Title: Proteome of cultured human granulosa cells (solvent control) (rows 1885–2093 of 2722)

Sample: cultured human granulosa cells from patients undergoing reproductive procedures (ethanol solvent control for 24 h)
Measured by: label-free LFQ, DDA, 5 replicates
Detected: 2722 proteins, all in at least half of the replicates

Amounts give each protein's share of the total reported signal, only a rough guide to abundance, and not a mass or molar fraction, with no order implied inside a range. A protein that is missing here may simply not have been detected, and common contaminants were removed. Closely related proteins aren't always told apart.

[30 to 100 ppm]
symbol	protein
AAK1	AP2-associated protein kinase 1
AAMDC	Mth938 domain-containing protein
ABCC4	ATP-binding cassette sub-family C member 4
ACP2	Lysosomal acid phosphatase
ADI1	Acireductone dioxygenase
ADPGK	ADP-dependent glucokinase
ADPRS	ADP-ribosylhydrolase ARH3
AGPAT5	1-acyl-sn-glycerol-3-phosphate acyltransferase epsilon
AIP	AH receptor-interacting protein
ALDH1A3	Retinaldehyde dehydrogenase 3
ALDH4A1	Delta-1-pyrroline-5-carboxylate dehydrogenase, mitochondrial
AMPD2	AMP deaminase 2
ARHGEF7	Rho guanine nucleotide exchange factor 7
ARIH1	E3 ubiquitin-protein ligase ARIH1
ARMCX3	Armadillo repeat-containing X-linked protein 3
ATP6V1C1	V-type proton ATPase subunit C 1
AUH	Methylglutaconyl-CoA hydratase, mitochondrial
BLVRA	Biliverdin reductase A
CASP3	Caspase-3
CBX1	Chromobox protein homolog 1
CD14	Monocyte differentiation antigen CD14
CD46	Membrane cofactor protein
CEP164	Centrosomal protein of 164 kDa
CHCHD4	Mitochondrial intermembrane space import and assembly protein 40
CNN2	Calponin-2
COA3	Cytochrome c oxidase assembly factor 3 homolog, mitochondrial
COA4	Cytochrome c oxidase assembly factor 4 homolog, mitochondrial
COPS7A	COP9 signalosome complex subunit 7a
COPS8	COP9 signalosome complex subunit 8
COQ5	2-methoxy-6-polyprenyl-1,4-benzoquinol methylase, mitochondrial
CPPED1	Serine/threonine-protein phosphatase CPPED1
CRAT	Carnitine O-acetyltransferase
CRELD2	Protein disulfide isomerase CRELD2
CRKL	Crk-like protein
CTSS	Cathepsin S
CYP20A1	Cytochrome P450 20A1
DCTN3	Dynactin subunit 3
DENR	Density-regulated protein
DGLUCY	D-glutamate cyclase, mitochondrial
DHX30	ATP-dependent RNA helicase DHX30
DNAJC13	DnaJ homolog subfamily C member 13
DNAJC7	DnaJ homolog subfamily C member 7
DNPEP	Aspartyl aminopeptidase
DOCK7	Dedicator of cytokinesis protein 7
DUSP3	Dual specificity protein phosphatase 3
ECHDC3	Enoyl-CoA hydratase domain-containing protein 3, mitochondrial
EMC2	ER membrane protein complex subunit 2
ENOPH1	Enolase-phosphatase E1
ETHE1	Persulfide dioxygenase ETHE1, mitochondrial
EXOC4	Exocyst complex component 4
FAH	Fumarylacetoacetase
FAM3C	Protein FAM3C
FHL1	Four and a half LIM domains protein 1
FHOD3	FH1/FH2 domain-containing protein 3
FKBP15	FK506-binding protein 15
FNDC3B	Fibronectin type III domain-containing protein 3B
GBF1	Golgi-specific brefeldin A-resistance guanine nucleotide exchange factor 1
GIGYF2	GRB10-interacting GYF protein 2
GLRX5	Glutaredoxin-related protein 5, mitochondrial
GLTP	Glycolipid transfer protein
GMPR2	GMP reductase 2
GNA11	Guanine nucleotide-binding protein subunit alpha-11
GOLGA5	Golgin subfamily A member 5
GPX7	Glutathione peroxidase 7
GUK1	Guanylate kinase
HBS1L	HBS1-like protein
HEBP2	Heme-binding protein 2
HLA-DRA	HLA class II histocompatibility antigen, DR alpha chain
HSD17B7	3-keto-steroid reductase/17-beta-hydroxysteroid dehydrogenase 7
IL6ST	Interleukin-6 receptor subunit beta
ITGB3	Integrin beta-3
KRT7	Keratin, type II cytoskeletal 7
LACTB2	Endoribonuclease LACTB2
LANCL1	Glutathione S-transferase LANCL1
LARP1	La-related protein 1
LMCD1	LIM and cysteine-rich domains protein 1
LNPK	Endoplasmic reticulum junction formation protein lunapark
LSM3	U6 snRNA-associated Sm-like protein LSm3
LUC7L3	Luc7-like protein 3
MAGOHB	Protein mago nashi homolog 2
MBNL2	Muscleblind-like protein 2
MCFD2	Multiple coagulation factor deficiency protein 2
MEMO1	Protein MEMO1
METAP1	Methionine aminopeptidase 1
MFN2	Mitofusin-2
MRC2	C-type mannose receptor 2
MRPL1	Large ribosomal subunit protein uL1m
MRPL37	Large ribosomal subunit protein mL37
MVK	Mevalonate kinase
MYBBP1A	Myb-binding protein 1A
MYO5B	Unconventional myosin-Vb
NADK2	NAD kinase 2, mitochondrial
NAPG	Gamma-soluble NSF attachment protein
NBAS	NBAS subunit of NRZ tethering complex
NDUFA2	NADH dehydrogenase [ubiquinone] 1 alpha subcomplex subunit 2
NDUFB5	NADH dehydrogenase [ubiquinone] 1 beta subcomplex subunit 5, mitochondrial
NDUFB8	NADH dehydrogenase [ubiquinone] 1 beta subcomplex subunit 8, mitochondrial
NDUFS8	NADH dehydrogenase [ubiquinone] iron-sulfur protein 8, mitochondrial
NFU1	NFU1 iron-sulfur cluster scaffold homolog, mitochondrial
NIT1	Deaminated glutathione amidase
NLN	Neurolysin, mitochondrial
NMT1	Glycylpeptide N-tetradecanoyltransferase 1
NOP10	H/ACA ribonucleoprotein complex subunit 3
NT5DC1	5'-nucleotidase domain-containing protein 1
NUP133	Nuclear pore complex protein Nup133
NUP98	Nuclear pore complex protein Nup98-Nup96
OSTF1	Osteoclast-stimulating factor 1
PAFAH1B3	Platelet-activating factor acetylhydrolase IB subunit alpha1
PALS2	Protein PALS2
PARP4	Protein mono-ADP-ribosyltransferase PARP4
PARVA	Alpha-parvin
PDCD4	Programmed cell death protein 4
PELP1	Proline-, glutamic acid- and leucine-rich protein 1
PEX14	Peroxisomal membrane protein PEX14
PFDN5	Prefoldin subunit 5
PI4K2A	Phosphatidylinositol 4-kinase type 2-alpha
PIGT	GPI-anchor transamidase component PIGT
PIN1	Peptidyl-prolyl cis-trans isomerase NIMA-interacting 1
PIP4K2A	Phosphatidylinositol 5-phosphate 4-kinase type-2 alpha
PITPNA	Phosphatidylinositol transfer protein alpha isoform
PKP1	Plakophilin-1
PLGRKT	Plasminogen receptor (KT)
PLPBP	Pyridoxal phosphate homeostasis protein
POGLUT1	Protein O-glucosyltransferase 1
PPP1R12A	Protein phosphatase 1 regulatory subunit 12A
PPP2R5D	Serine/threonine-protein phosphatase 2A 56 kDa regulatory subunit delta isoform
PPP5C	Serine/threonine-protein phosphatase 5
PRRC1	Protein PRRC1
PRRC2C	Protein PRRC2C
PTCD3	Small ribosomal subunit protein mS39
PTRHD1	Putative peptidyl-tRNA hydrolase PTRHD1
RAB8A	Ras-related protein Rab-8A
RAB8B	Ras-related protein Rab-8B
RABGGTA	Geranylgeranyl transferase type-2 subunit alpha
RAE1	mRNA export factor RAE1
RAP2C	Ras-related protein Rap-2c
RDH13	Retinol dehydrogenase 13
RHEB	GTP-binding protein Rheb
RPRD1B	Regulation of nuclear pre-mRNA domain-containing protein 1B
RRP12	RRP12-like protein
RUFY1	RUN and FYVE domain-containing protein 1
SCPEP1	Retinoid-inducible serine carboxypeptidase
SCRIB	Protein scribble homolog
SEPTIN6	Septin-6
SF3B4	Splicing factor 3B subunit 4
SF3B6	Splicing factor 3B subunit 6
SKIC2	Superkiller complex protein 2
SLK	STE20-like serine/threonine-protein kinase
SLTM	SAFB-like transcription modulator
SMAP	Small acidic protein
SMARCA1	SWI/SNF-related matrix-associated actin-dependent regulator of chromatin subfamily A member 1
SMARCE1	SWI/SNF-related matrix-associated actin-dependent regulator of chromatin subfamily E member 1
SNCA	Alpha-synuclein
SNW1	SNW domain-containing protein 1
SPR	Sepiapterin reductase
SRRM1	Serine/arginine repetitive matrix protein 1
SRSF11	Serine/arginine-rich splicing factor 11
STK24	Serine/threonine-protein kinase 24
STK3	Serine/threonine-protein kinase 3
STRN	Striatin
SUPT5H	Transcription elongation factor SPT5
TBL1XR1	F-box-like/WD repeat-containing protein TBL1XR1
THOP1	Thimet oligopeptidase
TIMM8A	Mitochondrial import inner membrane translocase subunit Tim8 A
TKFC	Triokinase/FMN cyclase
TM9SF1	Transmembrane 9 superfamily member 1
TMED3	Transmembrane emp24 domain-containing protein 3
TMED5	Transmembrane emp24 domain-containing protein 5
TOP2B	DNA topoisomerase 2-beta
TPD52	Tumor protein D52
TSN	Translin
UBA5	Ubiquitin-like modifier-activating enzyme 5
UFD1	Ubiquitin recognition factor in ER-associated degradation protein 1
UNC45A	Protein unc-45 homolog A
USP15	Ubiquitin carboxyl-terminal hydrolase 15
VPS28	Vacuolar protein sorting-associated protein 28 homolog
ZNF207	BUB3-interacting and GLEBS motif-containing protein ZNF207

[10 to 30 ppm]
gene	protein
ABCB8	Mitochondrial potassium channel ATP-binding subunit
ALG5	Dolichyl-phosphate beta-glucosyltransferase
AP2S1	AP-2 complex subunit sigma
BCAS2	Pre-mRNA-splicing factor SPF27
CARS2	Probable cysteine--tRNA ligase, mitochondrial
DCTN4	Dynactin subunit 4
DCXR	L-xylulose reductase
DDX39A	ATP-dependent RNA helicase DDX39A
DUT	Deoxyuridine 5'-triphosphate nucleotidohydrolase, mitochondrial
GAPVD1	GTPase-activating protein and VPS9 domain-containing protein 1
GRIPAP1	GRIP1-associated protein 1
GTF2F2	General transcription factor IIF subunit 2
MYEF2	Myelin expression factor 2
NCKAP1	Nck-associated protein 1
NDUFA3	NADH dehydrogenase [ubiquinone] 1 alpha subcomplex subunit 3
NUP88	Nuclear pore complex protein Nup88
PDCD11	Protein RRP5 homolog
PDP1	[Pyruvate dehydrogenase [acetyl-transferring]]-phosphatase 1, mitochondrial
PLXDC2	Plexin domain-containing protein 2
PPFIA1	Liprin-alpha-1
RELA	Transcription factor p65
RNASET2	Ribonuclease T2
SMC3	Structural maintenance of chromosomes protein 3
SNX18	Sorting nexin-18
SON	Protein SON
STX18	Syntaxin-18
TBC1D9B	TBC1 domain family member 9B
TCOF1	Treacle protein
TRMT112	Multifunctional methyltransferase subunit TRM112-like protein
TTC1	Tetratricopeptide repeat protein 1
UBTF	Nucleolar transcription factor 1
YKT6	Synaptobrevin homolog YKT6